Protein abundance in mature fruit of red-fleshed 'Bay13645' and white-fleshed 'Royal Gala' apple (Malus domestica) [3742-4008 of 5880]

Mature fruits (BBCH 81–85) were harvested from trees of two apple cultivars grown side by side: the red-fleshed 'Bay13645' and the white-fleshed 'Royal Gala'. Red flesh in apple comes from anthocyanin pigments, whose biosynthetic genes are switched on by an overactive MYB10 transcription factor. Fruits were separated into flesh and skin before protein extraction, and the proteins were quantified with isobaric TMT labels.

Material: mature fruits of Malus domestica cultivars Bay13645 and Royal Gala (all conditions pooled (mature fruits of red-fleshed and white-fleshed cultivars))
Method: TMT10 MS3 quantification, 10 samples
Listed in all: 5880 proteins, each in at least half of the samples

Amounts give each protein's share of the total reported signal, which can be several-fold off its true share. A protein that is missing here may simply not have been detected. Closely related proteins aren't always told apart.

gene	name	abundance (ppm)	seen in
DVH24_042010	lipoyl(octanoyl) transferase	17	10/10
DVH24_041990	Lipoxygenase	17	10/10
DVH24_000670	Activator of Hsp90 ATPase AHSA1-like N-terminal domain-containing protein	17	10/10
DVH24_001910	MORF/ORRM1/DAG-like MORF domain-containing protein	17	10/10
DVH24_034005	RRM domain-containing protein	17	10/10
DVH24_009240	DUF1664 domain-containing protein	17	10/10
DVH24_035217	Lumazine-binding domain-containing protein	17	10/10
DVH24_030304	PSI subunit V	17	10/10
DVH24_034761	Protein kinase domain-containing protein	17	10/10
DVH24_023910	RING-type E3 ubiquitin transferase	17	10/10
DVH24_012899	Major facilitator superfamily (MFS) profile domain-containing protein	17	10/10
ATG7a	Ubiquitin-like modifier-activating enzyme ATG7	17	10/10
DVH24_006591	N-acetyltransferase domain-containing protein	17	10/10
DVH24_010516	Uncharacterized protein	17	10/10
DVH24_037075	Uncharacterized protein	17	10/10
DVH24_000513	Uncharacterized protein	17	10/10
DVH24_018756	Mitochondrial import receptor subunit TOM7-1	17	10/10
DVH24_011302	Cytochrome b561 domain-containing protein	17	10/10
DVH24_020152	EF-hand domain-containing protein	17	10/10
DVH24_000116	CR-type domain-containing protein	17	10/10
DVH24_024117	UDP-glucuronate decarboxylase	17	10/10
DVH24_034193	SUEL-type lectin domain-containing protein	17	10/10
DVH24_017481	Calcyclin-binding protein	17	10/10
DVH24_028789	Tim44-like domain-containing protein	17	10/10
DVH24_008830	Band 7 domain-containing protein	17	10/10
DVH24_002751	Serine/threonine-protein phosphatase	17	10/10
DVH24_032509	GBF-interacting protein 1 N-terminal domain-containing protein	17	10/10
DVH24_033360	AB hydrolase-1 domain-containing protein	17	10/10
DVH24_036502	INO80 complex subunit B-like conserved region domain-containing protein	17	10/10
DVH24_009234	V-type proton ATPase subunit S1/VOA1 transmembrane domain-containing protein	17	10/10
DVH24_006003	V-type proton ATPase subunit a	17	10/10
DVH24_029139	ENTH domain-containing protein	17	10/10
DVH24_013719	PORR domain-containing protein	17	10/10
AAT1GSA	Alcohol acyl transferase 1 allele GSa	17	10/10
DVH24_017738	CCR4-NOT transcription complex subunit 10	17	10/10
DVH24_031281	glucan endo-1,3-beta-D-glucosidase	17	10/10
DVH24_024336	ABC1 atypical kinase-like domain-containing protein	17	10/10
DVH24_016427	DUF639 domain-containing protein	17	10/10
DVH24_015298	Tryptophan synthase beta chain-like PALP domain-containing protein	17	10/10
DVH24_007032	Equilibrative nucleoside transporter 1	17	10/10
DVH24_029416	Protein arginine N-methyltransferase domain-containing protein	17	10/10
DVH24_039990	Rab-GAP TBC domain-containing protein	17	10/10
DVH24_037360	UBX domain-containing protein	17	10/10
DVH24_030331	Eukaryotic translation initiation factor 3 subunit B	17	10/10
DVH24_032356	DUF1068 domain-containing protein	17	10/10
DVH24_036542	ABC transporter domain-containing protein	17	10/10
DVH24_018492	Uncharacterized protein	17	10/10
DVH24_009517	ACT domain-containing protein	17	10/10
DVH24_009165	Endoplasmic reticulum transmembrane protein	17	10/10
DVH24_012867	Uncharacterized protein	17	10/10
DVH24_031772	PDZ domain-containing protein	17	10/10
DVH24_012613	ENTH domain-containing protein	17	10/10
DVH24_032540	Transmembrane 9 superfamily member	17	10/10
DVH24_029027	Transmembrane 9 superfamily member	17	10/10
DVH24_011233	DNA damage-binding protein 1	17	10/10
DVH24_030065	Zeaxanthin epoxidase, chloroplastic	17	10/10
DVH24_018468	Acyl-[acyl-carrier-protein] hydrolase	17	10/10
DVH24_040049	beta-ketoacyl-[acyl-carrier-protein] synthase I	17	10/10
DVH24_002739	Uncharacterized protein	17	10/10
DVH24_007117	Glycine-rich protein	17	10/10
DVH24_026182	NADH dehydrogenase [ubiquinone] iron-sulfur protein 4, mitochondrial	17	10/10
DVH24_038250	Multifunctional fusion protein	17	10/10
DVH24_009315	Proteasome subunit beta	17	10/10
DVH24_003891	Translocation protein SEC62	17	10/10
DVH24_000382	Survival protein SurE-like phosphatase/nucleotidase domain-containing protein	17	10/10
DVH24_013615	tRNA uridine 5-carboxymethylaminomethyl modification enzyme C-terminal subdomain domain-containing protein	16	10/10
DVH24_002594	histidine kinase	16	10/10
DVH24_014458	Very-long-chain (3R)-3-hydroxyacyl-CoA dehydratase	16	10/10
DVH24_009230	L-ascorbate oxidase homolog	16	10/10
DVH24_010060	Chromo domain-containing protein	16	10/10
DVH24_020193	Jasmonate O-methyltransferase	16	10/10
DVH24_019088	BAHD acyltransferase	16	10/10
DVH24_003601	DUF3700 domain-containing protein	16	10/10
DVH24_000926	ENTH domain-containing protein	16	10/10
DVH24_031643	Rubisco LSMT substrate-binding domain-containing protein	16	10/10
DVH24_023788	geranylgeranyl diphosphate reductase	16	10/10
DVH24_009816	Late embryogenesis abundant protein LEA-2 subgroup domain-containing protein	16	10/10
DVH24_030353	Vacuolar protein sorting-associated protein 54 C-terminal domain-containing protein	16	10/10
DVH24_014556	SRP54-type proteins GTP-binding domain-containing protein	16	10/10
DVH24_012060	Hydroxyproline O-arabinosyltransferase-like domain-containing protein	16	10/10
DVH24_012497	Isoaspartyl peptidase/L-asparaginase 2	16	10/10
DVH24_012202	t-SNARE coiled-coil homology domain-containing protein	16	10/10
DVH24_018982	2Fe-2S ferredoxin-type domain-containing protein	16	10/10
DVH24_040890	Uncharacterized protein	16	10/10
MdSPDS1	spermidine synthase	16	10/10
DVH24_027189	Protease Do-like PDZ domain-containing protein	16	10/10
DVH24_015047	S-adenosylmethionine synthase	16	10/10
DVH24_000715	NAD-dependent epimerase/dehydratase domain-containing protein	16	10/10
DVH24_040305	Uncharacterized protein	16	10/10
DVH24_016163	Uncharacterized protein	16	10/10
DVH24_037153	Cation-transporting P-type ATPase N-terminal domain-containing protein	16	10/10
DVH24_029598	Serine/threonine-protein phosphatase	16	10/10
DVH24_002867	NAB domain-containing protein	16	10/10
DVH24_020085	DNA/RNA-binding protein Alba-like domain-containing protein	16	10/10
DVH24_000608	7-dehydrocholesterol reductase	16	10/10
DVH24_040419	Fiber protein Fb34	16	10/10
DVH24_042110	glucan endo-1,3-beta-D-glucosidase	16	10/10
DVH24_013987	Ribosomal protein L27	16	10/10
DVH24_039178	Uncharacterized protein	16	10/10
DVH24_017148	Secretory carrier-associated membrane protein	16	10/10
DVH24_019491	C2 domain-containing protein	16	10/10
DVH24_011325	starch synthase	16	10/10
DVH24_001296	MINDY deubiquitinase domain-containing protein	16	10/10
DVH24_025505	isoleucine--tRNA ligase	16	10/10
mdap	Mal d 1-associated protein	16	10/10
DVH24_036998	EF-hand domain-containing protein	16	10/10
DVH24_030590	TIR domain-containing protein	16	10/10
DVH24_042751	LysM domain-containing protein	16	10/10
DVH24_031876	Transmembrane protein	16	10/10
DVH24_028901	RING-type domain-containing protein	16	10/10
DVH24_017005	Pentacotripeptide-repeat region of PRORP domain-containing protein	16	10/10
DVH24_031535	Syntaxin N-terminal domain-containing protein	16	10/10
DVH24_001712	Uncharacterized protein	16	10/10
DVH24_010606	Major facilitator superfamily (MFS) profile domain-containing protein	16	10/10
DVH24_023257	Carboxypeptidase	16	10/10
DVH24_018191	UDENN domain-containing protein	16	10/10
DVH24_004284	MORF/ORRM1/DAG-like MORF domain-containing protein	16	10/10
Q43548	Auxin-repressed protein	16	10/10
Md-H1	Histone 1	16	10/10
DVH24_024961	AAA+ ATPase domain-containing protein	16	10/10
DVH24_011725	starch synthase	16	10/10
DVH24_015542	Phosphoacetylglucosamine mutase	16	10/10
DVH24_007336	Importin N-terminal domain-containing protein	16	10/10
DVH24_041330	COBRA-like protein 7	16	10/10
DVH24_031004	Ubiquitin-like domain-containing protein	16	10/10
DVH24_023207	adenylate kinase	16	10/10
DVH24_027121	Xyloglucanase inhibitor-like protein	15	10/10
DVH24_011655	Histone H2A	15	10/10
DVH24_024177	Thylakoid lumenal 15 kDa protein 1, chloroplastic	15	10/10
DVH24_008651	Sieve element occlusion N-terminal domain-containing protein	15	10/10
DVH24_012055	Aberrant root formation protein 4	15	10/10
DVH24_040711	Methyltransferase	15	10/10
DVH24_010242	HotDog ACOT-type domain-containing protein	15	10/10
DVH24_015175	PDZ domain-containing protein	15	10/10
DVH24_005790	Magnesium transporter	15	10/10
DVH24_000685	Protein kinase domain-containing protein	15	10/10
DVH24_015215	GPI-anchored protein	15	10/10
DVH24_007448	Uncharacterized protein	15	10/10
DVH24_015327	PITH domain-containing protein	15	10/10
DVH24_040955	Pectate lyase	15	10/10
DVH24_039970	Uncharacterized protein	15	10/10
DVH24_000098	Signal peptidase complex catalytic subunit SEC11	15	10/10
DVH24_015070	NAD-dependent epimerase/dehydratase domain-containing protein	15	10/10
DVH24_015319	ER membrane protein complex subunit 2	15	10/10
DVH24_003007	DC-UbP/UBTD2 N-terminal domain-containing protein	15	10/10
DVH24_023976	Alpha-taxilin	15	10/10
DVH24_025052	Laccase	15	10/10
DVH24_025950	PCI domain-containing protein	15	10/10
DVH24_018238	Pectate lyase superfamily protein domain-containing protein	15	10/10
DVH24_002335	Dethiobiotin synthase	15	10/10
DVH24_031626	Ribulose-phosphate 3-epimerase	15	10/10
DVH24_019552	J domain-containing protein	15	10/10
DVH24_031416	MAR-binding filament-like protein 1-1	15	10/10
DVH24_012363	Nuclear pore complex protein Nup85	15	10/10
DVH24_030864	AAA+ ATPase domain-containing protein	15	10/10
DVH24_007406	Ubiquitin receptor RAD23	15	10/10
CYP38b	peptidylprolyl isomerase	15	10/10
DVH24_006267	FAD/NAD(P)-binding domain-containing protein	15	10/10
DVH24_009131	peptidylprolyl isomerase	15	10/10
DVH24_005803	Syndetin C-terminal domain-containing protein	15	10/10
DVH24_038531	Nitrate transporter 1/peptide transporter family protein	15	10/10
AP2D42	AP2 domain class transcription factor	15	10/10
DVH24_013651	aspartyl aminopeptidase	15	10/10
DVH24_029846	Ultraviolet-B receptor UVR8	15	10/10
DVH24_005908	Vacuolar fusion protein MON1 homolog	15	10/10
DVH24_038961	Vacuolar protein sorting-associated protein 41 homolog	15	10/10
DVH24_024435	tRNA-binding domain-containing protein	15	10/10
DVH24_012154	Cytochrome b-c1 complex subunit 7	15	10/10
DVH24_001166	Cupin type-2 domain-containing protein	15	10/10
DVH24_025602	MHD domain-containing protein	15	10/10
DVH24_010954	Nucleoprotein TPR/MLP1 domain-containing protein	15	10/10
DVH24_016247	NADH dehydrogenase [ubiquinone] 1 beta subcomplex subunit 3-B	15	10/10
DVH24_039378	Spatacsin C-terminal domain-containing protein	15	10/10
DVH24_002883	chlorophyllase	15	10/10
DVH24_016784	serine--tRNA ligase	15	10/10
DVH24_023792	Uncharacterized protein	15	10/10
DVH24_008625	1,3-beta-glucan synthase	15	10/10
DVH24_040362	Uncharacterized protein	15	10/10
DVH24_038929	alpha-L-fucosidase	15	10/10
DVH24_007261	Purple acid phosphatase	15	10/10
DVH24_041910	Sucrase/ferredoxin-like family protein	15	10/10
DVH24_032815	Uncharacterized protein	15	10/10
DVH24_024597	Pectinesterase inhibitor domain-containing protein	15	10/10
DVH24_026535	AB hydrolase-1 domain-containing protein	15	10/10
DVH24_012345	ER membrane protein complex subunit 1	15	10/10
DVH24_025156	GRAM domain-containing protein	15	10/10
DVH24_021843	T-complex protein 1 subunit gamma	15	10/10
DVH24_016254	Survival of motor neuron-related-splicing factor 30	15	10/10
DVH24_007682	inositol oxygenase	15	10/10
DVH24_042251	Proteasome assembly chaperone 2	15	10/10
DVH24_038130	Receptor-like serine/threonine-protein kinase	15	10/10
DVH24_000698	60S ribosomal export protein NMD3	15	10/10
DVH24_031157	Shikimate O-hydroxycinnamoyltransferase	15	10/10
DVH24_008693	Protein kinase domain-containing protein	15	10/10
DVH24_022539	Cytochrome P450	15	10/10
DVH24_020672	Mannose-P-dolichol utilization defect 1 protein homolog	15	10/10
DVH24_035244	LanC-like protein GCL2	15	10/10
DVH24_017568	Enoyl reductase (ER) domain-containing protein	15	10/10
DVH24_027751	SHSP domain-containing protein	15	10/10
DVH24_042308	Major facilitator superfamily (MFS) profile domain-containing protein	15	10/10
DVH24_012452	Alpha-amylase	15	10/10
DVH24_021724	Basic secretory protease	15	10/10
DVH24_025387	Aldehyde dehydrogenase domain-containing protein	15	10/10
DVH24_032027	RRM domain-containing protein	15	10/10
DVH24_020725	Coenzyme Q-binding protein COQ10 START domain-containing protein	15	10/10
DVH24_024972	DUF7725 domain-containing protein	15	10/10
DVH24_022212	Uncharacterized protein	14	10/10
DVH24_036071	Reticulon-like protein	14	10/10
DVH24_022657	Cytochrome P450	14	10/10
DVH24_018367	Non-specific serine/threonine protein kinase	14	10/10
DVH24_022813	Cytochrome P450	14	10/10
DVH24_015821	SUN domain-containing protein	14	10/10
DVH24_033836	REF/SRPP-like protein	14	10/10
DVH24_040343	AAA+ ATPase domain-containing protein	14	10/10
LOX7a	Lipoxygenase	14	10/10
DVH24_004780	Protein-serine/threonine phosphatase	14	10/10
DVH24_002481	Costars domain-containing protein	14	10/10
DVH24_037982	V-type proton ATPase subunit S1/VOA1 transmembrane domain-containing protein	14	10/10
DVH24_021646	Thioredoxin domain-containing protein	14	10/10
DVH24_018386	Tail-anchored protein insertion receptor WRB	14	10/10
DVH24_033884	SAM-dependent MTase RsmB/NOP-type domain-containing protein	14	10/10
DVH24_020092	GDSL esterase/lipase	14	10/10
DVH24_015304	CMP/dCMP-type deaminase domain-containing protein	14	10/10
DVH24_014924	Transmembrane protein	14	10/10
DVH24_017719	Prephenate/arogenate dehydrogenase domain-containing protein	14	10/10
DVH24_024213	Uncharacterized protein	14	10/10
DVH24_007500	Tetratricopeptide repeat protein 5 OB fold domain-containing protein	14	10/10
DVH24_037839	protein-tyrosine-phosphatase	14	10/10
DVH24_039568	TFIIS N-terminal domain-containing protein	14	10/10
DVH24_039791	Exocyst subunit Exo70 family protein	14	10/10
DVH24_006708	Clustered mitochondria protein homolog	14	10/10
DVH24_019717	non-specific serine/threonine protein kinase	14	10/10
DVH24_001099	Selenoprotein F	14	10/10
DVH24_012515	Isoflavone 2-hydroxylase	14	10/10
DVH24_038480	Beta-glucosidase	14	10/10
DVH24_014141	Anion-transporting ATPase-like domain-containing protein	14	10/10
DVH24_007544	Bet v I/Major latex protein domain-containing protein	14	10/10
DVH24_012748	Rieske domain-containing protein	14	10/10
DVH24_036999	Ribosomal protein S9	14	10/10
DVH24_018997	Protein SWEETIE	14	10/10
DVH24_026329	Misato Segment II tubulin-like domain-containing protein	14	10/10
DVH24_007214	GOLD domain-containing protein	14	10/10
DVH24_041964	Beta-glucosidase	14	10/10
DVH24_023204	Rab-GAP TBC domain-containing protein	14	10/10
DVH24_030393	AAA+ ATPase domain-containing protein	14	10/10
DVH24_019663	UDP-N-acetylglucosamine--dolichyl-phosphate N-acetylglucosaminephosphotransferase	14	10/10
DVH24_017580	HotDog ACOT-type domain-containing protein	14	10/10
DVH24_017003	THH1/TOM1/TOM3 domain-containing protein	14	10/10
DVH24_034800	RRM domain-containing protein	14	10/10
DVH24_013158	Pseudouridine-5-phosphate glycosidase	14	10/10
DVH24_014951	K Homology domain-containing protein	14	10/10
DVH24_006550	Essential protein Yae1 N-terminal domain-containing protein	14	10/10
DVH24_034474	Glycosyltransferase	14	10/10
DVH24_009800	Cyanobacterial aminoacyl-tRNA synthetase CAAD domain-containing protein	14	9/10
DVH24_037456	AB hydrolase-1 domain-containing protein	14	10/10
DVH24_035074	BTB domain-containing protein	14	10/10
DVH24_003799	Non-specific phospholipase C2	14	10/10
DVH24_018308	Uncharacterized protein	14	10/10
DVH24_036865	CYRIA/CYRIB Rac1 binding domain-containing protein	14	10/10
DVH24_033189	Aminomethyltransferase folate-binding domain-containing protein	14	10/10
DVH24_016405	Uncharacterized protein	14	10/10
DVH24_017841	Expansin-like EG45 domain-containing protein	14	10/10
DVH24_039836	glutamate-1-semialdehyde 2,1-aminomutase	14	10/10
DVH24_024116	methionine--tRNA ligase	14	10/10
DVH24_035754	FeS cluster biogenesis domain-containing protein	14	10/10
DVH24_004822	Uncharacterized protein	14	10/10
DVH24_009381	Serine decarboxylase	14	10/10